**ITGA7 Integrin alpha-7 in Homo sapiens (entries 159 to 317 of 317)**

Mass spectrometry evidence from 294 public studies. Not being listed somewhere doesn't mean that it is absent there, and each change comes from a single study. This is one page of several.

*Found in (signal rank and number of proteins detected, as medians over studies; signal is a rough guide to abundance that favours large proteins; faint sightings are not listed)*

- IMR-90 cells: no. 4200 of 7500 (1 study)
- KYSE-270 cells: no. 4600 of 8300 (1 study)
- SW620 cells: no. 4600 of 7900 (1 study)
- tumor: no. 4100 of 6200 (1 study)
- kidney cortex: no. 4100 of 6200 (1 study)
- U251 cells: no. 4200 of 6500 (2 studies, 3600 to 4900)
- Hep3B2.1-7 cells: no. 4400 of 6600 (1 study)
- foreskin fibroblasts: no. 5100 of 9000 (1 study)
- Ishikawa cells: no. 4500 of 6800 (1 study)
- pancreatic tumor: no. 5000 of 8200 (2 studies, 4300 to 5600)
- embryonic stem cells: no. 5300 of 9300 (2 studies, 4800 to 5900)
- embryoid bodies: no. 4800 of 7200 (1 study)
- HEK293 cells: no. 5200 of 8700 (5 studies, 2100 to 6200)
- SW480 cells: no. 5300 of 8500 (2 studies, 5200 to 5300)
- HAP1 cells: no. 5200 of 8300 (2 studies, 4900 to 5500)
- osteosarcoma cells: no. 4800 of 7100 (1 study)
- SK-MEL-28 cells: no. 6100 of 11000 (1 study)
- HEK293T cells: no. 5100 of 7300 (1 study)
- T-REx-293 cells: no. 5700 of 8900 (1 study)
- HCT116 cells: no. 7000 of 11000 (1 study)
- MDA-MB-468 cells: no. 7300 of 11000 (1 study)

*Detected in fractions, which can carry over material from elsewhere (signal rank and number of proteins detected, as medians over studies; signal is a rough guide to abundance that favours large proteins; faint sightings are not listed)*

- iPSC-derived astrocytes, extracellular vesicles: no. 90 of 3600 (1 study)
- iPSC-derived astrocytes, extracellular vesicles (Homo sapiens with JC polyomavirus): no. 99 of 3600 (1 study)
- adipocytes, extracellular vesicles: no. 82 of 920 (1 study)
- cerebral cortex, microvessels: no. 220 of 6100 (1 study)
- myoblasts, membranes: no. 150 of 3000 (1 study)
- MRC-5 cells, membranes: no. 180 of 2800 (1 study)
- carotid atherosclerotic plaque, extracellular vesicles: no. 170 of 980 (2 studies, 130 to 210)
- stromal vascular fraction, extracellular vesicles: no. 110 of 390 (1 study)
- glioma cells, extracellular vesicles: no. 210 of 980 (1 study)
- appendix, lysosome-enriched fraction: no. 350 of 2100 (1 study)
- white matter, extracellular vesicles: no. 460 of 3500 (1 study)
- aorta, anion exchange late peak: no. 270 of 1200 (1 study)
- MOLM-14 cells, extracellular vesicles: no. 430 of 2800 (1 study)
- aorta, anion exchange early peak: no. 290 of 1200 (1 study)
- angular gyrus, sarkosyl-insoluble fraction: no. 740 of 7500 (1 study)
- rhabdomyosarcoma cells, membranes: no. 780 of 4500 (1 study)
- adipocytes, mitochondria: no. 540 of 2000 (1 study)
- vascular smooth muscle cells, extracellular vesicles: no. 810 of 3900 (1 study)
- NB-EBC1 cells, plasma membrane: no. 1100 of 5000 (1 study)
- spinal cord, synaptoneurosomes: no. 1200 of 5500 (1 study)
- glioblastoma cells, mitochondria-associated membranes: no. 1400 of 7500 (1 study)
- neuroblastoma xenograft, plasma membrane: no. 1000 of 4400 (1 study)
- LAPC-4 cells, extracellular vesicles: no. 1500 of 5600 (1 study)

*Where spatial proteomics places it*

- plasma membrane: U2OS cells, liver, SGBS adipocytes, SGBS preadipocytes

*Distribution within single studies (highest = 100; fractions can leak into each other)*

- skin cancer cell lines 100, central nervous system cancer cell lines 72, autonomic ganglia cancer cell lines 66, bone cancer cell lines 65, down to thyroid cancer cells 15
- hepatic stellate cells 100
- MM1 cells 100, THP-1 cells 38, PL-21 cells 34, MOLM-13 cells 22, down to MM6 cells 7
- G-361 cells 100, SK-MEL-3 cells 59, SH-4 cells 51, RPMI-7951 cells 34, down to A375 cells 13
- COR-L24 cells 100, KYSE-270 cells 23
- adipocytes 100, white adipose tissue 71, stromal vascular fraction 32
- RPE1 cells 100, U2OS cells 19, HEK293T cells 5, HCT116 cells 5
- GIN31 cells 100
- GIN31 cells membranes 100, GIN8 cells membranes 42, astrocytes membranes 33
- fractions of aorta: anion exchange early peak 100, anion exchange late peak 81, whole extract 46

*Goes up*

- brain tissue from human donors; c9+FTLD-TDP vs healthy control: 2x (n=10)
- adipocytes differentiated in culture from stromal vascular fraction cells of human subcutaneous adipose tissue; rosiglitazone vs solvent control: 4.6x (n=7)
- human GSC456 glioblastoma stem cells; YRDC knockdown vs control knockdown, both in high threonine medium: 1.8x (n=4)
- human HCC827 lung adenocarcinoma cells; gefitinib-resistant HCC827/GR vs parental HCC827: quantified only in GR resistant (n=3)
- human HEK293 cells; SDHA knockout vs control: 3.4x (n=3)
- human embryonic stem cell-derived skeletal muscle myotubes (GENEA016 line) differentiated in culture; testosterone, follistatin and myokine cocktail combined vs untreated: 1.7x (n=3)
- human embryonic stem cell-derived skeletal muscle myotubes (GENEA016 line) differentiated in culture; follistatin vs untreated: 1.6x (n=3)
- human hTERT RPE-1 retinal pigment epithelial cells; ionizing radiation-induced senescence vs proliferating cells: 5.5x (n=4)
- human IMR90 lung fibroblasts; replicative senescence vs proliferative cells: 1.5x (n=4)
- human hiPSC-derived Ngn2-induced neurons vs human hiPSCs; Ngn2-induced neurons (18 days) vs hiPSCs: 5.4x (n=2)
- human iPSC-derived NGN2-induced glutamatergic neurons; differentiation time point 10 vs time point 1: 4.7x (n=2)
- H9 human embryonic stem cells differentiating into induced neurons by NGN2 induction; day 1 vs day 0 of neuronal differentiation: 1.8x (n=2)
- H9 human embryonic stem cells differentiating into induced neurons by NGN2 induction; day 2 vs day 0 of neuronal differentiation: 4x (n=2)
- H9 human embryonic stem cells differentiating into induced neurons by NGN2 induction; day 4 vs day 0 of neuronal differentiation: 4.8x (n=2)
- H9 human embryonic stem cells differentiating into induced neurons by NGN2 induction; day 6 vs day 0 of neuronal differentiation: 5.5x (n=2); this study has 3 more such comparisons
- human iPSC-derived NGN2-induced glial-free excitatory neurons (igNeurons) differentiated from iPSCs; 9 days of differentiation vs undifferentiated iPSCs: 13x (n=3)
- human iPSC-derived NGN2-induced glial-free excitatory neurons (igNeurons) differentiated from iPSCs; day 40 neurons vs undifferentiated iPSCs: 9.9x (n=3)
- human iPSC-derived cells carrying doxycycline-inducible NGN2, cultured feeder-free; day 7 of neuronal induction vs undifferentiated iPSCs: 2.6x (n=3)
- human iPSC-derived cells carrying doxycycline-inducible NGN2, cultured feeder-free; day 14 of neuronal induction vs undifferentiated iPSCs: 3.5x (n=3)
- human iPSC-derived cardiomyocytes; day 60 vs day 5 of maturation, wild type: 14x (n=3)
- human iPSC-derived cardiomyocytes; day 60 vs day 5 of maturation, cTnC D65A mutant: 14x (n=3)
- human KOLF2.1J iPSCs differentiated into neurons in culture; day 3 of neuronal differentiation vs undifferentiated iPSCs: 8.5x (n=5)
- human KOLF2.1J iPSCs differentiated into neurons in culture; day 7 of neuronal differentiation vs undifferentiated iPSCs: 14x (n=5)
- human KOLF2.1J iPSCs differentiated into neurons in culture; day 10 of neuronal differentiation vs undifferentiated iPSCs: 11x (n=5)
- human KOLF2.1J iPSCs differentiated into neurons in culture; day 14 of neuronal differentiation vs undifferentiated iPSCs: 13x (n=5); this study has 2 more such comparisons
- human NGN3-inducible iPSC-derived neurons (NGN3m line) differentiated in culture; day 5 vs day 3 of doxycycline-induced NGN3 differentiation: 3.2x (n=3)
- human Ff-I01 iPSCs differentiated into hepatocyte-like cells in 2D culture; day 17 of differentiation vs day 0 iPSCs: 1.8x (n=2)
- immortalized human KM155C25 skeletal muscle satellite cells; differentiation day 1 (24 h) vs proliferating myoblasts (day -1): 1.6x (n=3)
- immortalized human KM155C25 skeletal muscle satellite cells; differentiation day 2 (48 h) vs proliferating myoblasts (day -1): 1.9x (n=3)
- immortalized human KM155C25 skeletal muscle satellite cells; differentiation day 3 (72 h) vs proliferating myoblasts (day -1): 1.9x (n=3)
- immortalized human KM155C25 skeletal muscle satellite cells; differentiation day 4 (96 h) vs proliferating myoblasts (day -1): 1.8x (n=3)
- soluble protein fraction of human lung tissue; idiopathic pulmonary fibrosis vs non-ILD control: 6.2x (n=5)
- human RD embryonal rhabdomyosarcoma cells; STAU1 knockdown vs control: 5.2x (n=3)
- human ReNcell neural stem cells differentiated into neurons; day 18 vs day 0 of neuronal induction, 2D culture: 2.4x (n=2)
- human ReNcell neural stem cells differentiated into neurons; day 3 vs day 0 of neuronal induction, 3D culture: 2x (n=2)
- human ReNcell neural stem cells differentiated into neurons; day 8 vs day 0 of neuronal induction, 3D culture: 2.8x (n=2)
- human ReNcell neural stem cells differentiated into neurons; day 18 vs day 0 of neuronal induction, 3D culture: 3.9x (n=2)
- human RPE1 cells arrested in G1 with palbociclib; enlarged cells vs contact-inhibited cells, both in palbociclib for 6 days: 1.4x (n=3)
- in vitro differentiated human SGBS adipocytes; 10 µM TBBPA vs DMSO (8 days): 1.7x (n=4)
- in vitro differentiated human SGBS adipocytes; 10 µM TCBPA vs DMSO (8 days): 1.6x (n=4)
- human SH-SY5Y neuroblastoma cells; FT671 vs DMSO, undifferentiated: quantified only in Undiff FT671 (n=3)
- human pluripotent stem cells differentiating into cerebral organoids; 8 days vs 0 min of differentiation: 1.7x (n=4)
- human SW620 colorectal adenocarcinoma cells vs human SW480 colorectal adenocarcinoma cells; SW620 vs SW480 cells: 1.6x (n=3)
- laser-microdissected grey matter of temporal cortex from human post-mortem brain; semantic dementia vs non-demented controls: 2.7x (n=22)
- post-mortem middle temporal lobe grey matter from human donors; early-onset Alzheimer's disease vs age-matched cognitively unimpaired younger controls: 1.7x (n=11)
- human U251 glioblastoma cells under continuous temozolomide treatment; temozolomide for 3 days vs untreated: 1.7x (n=5)
- human U251 glioblastoma cells under continuous temozolomide treatment; temozolomide for 6 days vs untreated: 2.2x (n=5)
- human U251 glioblastoma cells under continuous temozolomide treatment; temozolomide for 10 days vs untreated: 1.6x (n=5)
- laser-microdissected formalin-fixed post-mortem human brain tissue; MS chronic inactive lesion vs control white matter: 5.5x (n=3)
- human WI-38 fibroblast cells; aging vs control: 2.9x

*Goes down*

- adrenal gland tissue from children; adrenocortical tumour vs normal adrenal tissue: 2.2x (n=32)
- high-abundance-protein-depleted serum from adult humans; COVID-19 patients vs healthy controls: 1.4x (n=7)
- surgically resected breast tissue from patients with triple-negative breast cancer; triple-negative breast tumor vs matched adjacent non-tumor tissue: 16x (n=9)
- brain microvessels isolated from post-mortem human cortex; development group (neonates and infants) vs children and adults: 2.6x (n=10)
- human cerebral organoids derived from stem cells; day 70 vs day 0 of differentiation: 1.4x (n=4)
- extracellular vesicles isolated from the interstitium of human colon tissue; colon tumour vs non-tumour mucosa: 3.4x (n=10)
- formalin-fixed paraffin-embedded tissue from colorectal cancer patients; primary colorectal cancer tumour vs normal colon tissue: 3.9x (n=16)
- colon tissue from colorectal cancer patients; colorectal cancer tumor vs adjacent normal tissue: 1.8x (n=45)
- 10-week cortical organoids differentiated from human induced pluripotent stem cells vs human induced pluripotent stem cells (UCLiOO017-A-1 line); cortical organoids (IDMA medium) vs undifferentiated iPSCs: 2.2x (n=3)
- 10-week cortical organoids differentiated from human induced pluripotent stem cells vs human induced pluripotent stem cells (UCLiOO017-A-1 line); cortical organoids (BrainPhys medium) vs undifferentiated iPSCs: 2x (n=3)
- human neocortex-derived neuroepithelial stem cell cultures; 30 days of differentiation vs undifferentiated stem cells: 2.5x (n=3)
- human neocortex-derived neuroepithelial stem cell cultures; 60 days of differentiation vs undifferentiated stem cells: 3.2x (n=3)
- human neocortex-derived neuroepithelial stem cell cultures; 90 days of differentiation vs undifferentiated stem cells: 2.4x (n=3)
- embryoid bodies differentiated from human HS980 embryonic stem cells vs human HS980 embryonic stem cells; embryoid body differentiation vs undifferentiated stem cells: 1.6x (n=3)
- mitoplasts from human HEK293 cells; ATPAF1, ATPAF2 and FMC1 triple knockout vs wild type: 1.7x (n=2)
- proliferative early-passage human IMR90 lung fibroblasts; hydrogen peroxide (2 h, lysed 24 h later) vs untreated: 1.7x (n=3)
- induced hepatocytes differentiated from human iPSCs in culture vs human induced pluripotent stem cells; induced hepatocytes vs iPSCs, both control: 1.5x (n=5)
- human induced pluripotent stem cells 201B7 vs human dermal fibroblasts HDF1388 in culture; iPSC 201B7 vs parental dermal fibroblasts: 46x (n=3)
- infrarenal abdominal aorta tissue from human adults; aneurysm tissue without thrombus vs control aorta: 3.7x (n=5)
- human Ff-I01 iPSCs differentiated into hepatocyte-like cells in 2D culture; day 4 of differentiation vs day 0 iPSCs: 1.5x (n=2)
- human Ff-I01 iPSCs differentiated into hepatocyte-like cells in 2D culture; day 7 of differentiation vs day 0 iPSCs: 1.6x (n=3)
- membrane proteins from human lung adenocarcinoma cell lines; CL1-5 cell line vs CL1-0 cell line: quantified only in CL1-0 (n=3)
- early-stage non-small cell lung cancer tumours; large cell carcinoma vs adenocarcinoma: 1.7x (n=22)
- cell surface proteins of human OVCAR-8 ovarian cancer cells; ATG9A knockout vs sgGAL4 control: 1.8x (n=3)
- human induced pluripotent stem cell-derived retinal pigment epithelium monolayers; 12 h after enzymatic dissociation vs undissociated monolayer: 1.3x (n=3)
- human induced pluripotent stem cell-derived retinal pigment epithelium monolayers; 48 h after enzymatic dissociation vs undissociated monolayer: 1.4x (n=3)
- vastus lateralis muscle biopsies of sedentary adults with overweight or obesity; 8 weeks of endurance training (resting biopsy) vs baseline resting: 1.6x (n=25)

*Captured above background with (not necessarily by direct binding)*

- surface-biotinylated proteins from immortalized human astrocyte cell line; biotin-labelled surface pull-down vs no-biotin control: quantified only in Astro biotin (n=3)
- BirA*-FLAG bait BioID streptavidin pull-downs from human Flp-In T-REx 293 cells; Kir2.1 wild-type BioID vs transmembrane control BioID: quantified only in Kir2.1 WT (n=3)
- streptavidin pull-downs from human Flp-In T-REx HEK293 cells expressing BirA* fusion proteins, treated with tetracycline and biotin; EPHB6-BirA*-FLAG pull-down vs YFP-BirA*-FLAG control: quantified only in EPHB6 bait (n=3)
- cell surface of human 293T cells; biotinylated glycoproteins vs non-biotinylated background, parental cells: 73x (n=4)
- cell surface of human 293T cells; biotinylated glycoproteins vs non-biotinylated background, TECPR2 mutant cells: 450x (n=4)
- streptavidin pull-downs from human HEK293 T-REx cells expressing BirA*-FLAG fusions, induced with tetracycline and treated with biotin; EPHA2-BirA*-FLAG BioID vs YFP-BirA*-FLAG control: quantified only in EPHA2 BioID (n=3)
- surface-biotinylated proteins from human U-87 MG glioblastoma cells; biotin-labelled surface pull-down vs no-biotin control: quantified only in U87 biotin (n=3)

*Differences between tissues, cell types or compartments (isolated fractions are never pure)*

- Homo sapiens; primary adipocytes vs stromal vascular fraction: 2.8x higher (n=7)
- guanidine-HCl extracts of thoracic aortic aneurysm tissue from patients; anion exchange late peak vs protein extract: 1.6x higher (n=3)
- guanidine-HCl extracts of thoracic aortic aneurysm tissue from patients; anion exchange early peak vs protein extract: 2.2x higher (n=3)
- extracellular vesicles isolated by density gradient from postmortem brain tissue of individuals with Alzheimer's disease; density fraction 8 vs fraction 1: 2.2x lower (n=5)
- cortical brain tissue of healthy adult humans; isolated cerebral vessels vs bulk cortical tissue: 21x higher (n=4)
- Homo sapiens; tumor cell regions vs cancer-associated fibroblast regions: quantified only in CAFs (n=3)
- Homo sapiens; hepatic stellate cells vs hepatocytes: quantified only in Stellate cells (n=3)
- Homo sapiens; HUVECs vs iPSCs: quantified only in iPSC (n=3)
- sorted cells of the IDH1-mutant astrocytoma-derived line LGG275 after growth factor withdrawal; CD44-negative GLAST-negative oligodendrocyte-like cells vs CD44-positive GLAST-positive astrocyte-like cells: 1.9x lower (n=3)
- human neural stem cells; nucleus vs cytosol: 1.5x higher (n=4)
- Homo sapiens; skull vs pelvis: 1.7x higher (n=15)
- Homo sapiens; skull vs vertebra: 1.8x higher (n=15)
- Homo sapiens; tumor cell compartment vs stroma compartment, primary tumor: quantified only in Primary stroma (n=12)
- Homo sapiens; subacromial bursa vs supraspinatus tendon: 3.2x higher (n=7)
- human SW480 colorectal cancer cells; small extracellular vesicles vs cell lysate: quantified only in SW480 sEV (n=3)
- human SW620 colorectal cancer cells; small extracellular vesicles vs cell lysate: quantified only in SW620 sEV (n=3)
- human SW620 colorectal cancer cells; large extracellular vesicles vs cell lysate: quantified only in SW620 lEV (n=3)
- Homo sapiens; whole adipose tissue vs stromal vascular fraction: 2.2x higher (n=7)

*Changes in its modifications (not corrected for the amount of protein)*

- K1139 ubiquitylation (GlyGly on lysine) (Q13683): left atrial appendage tissue of patients undergoing cardiac valve surgery; atrial fibrillation vs sinus rhythm: 2.1x higher (n=3)
- S1150 phosphorylation (Q13683): human pluripotent stem cells differentiating into cerebral organoids; 8 days vs 0 min of differentiation: 3x higher (n=4)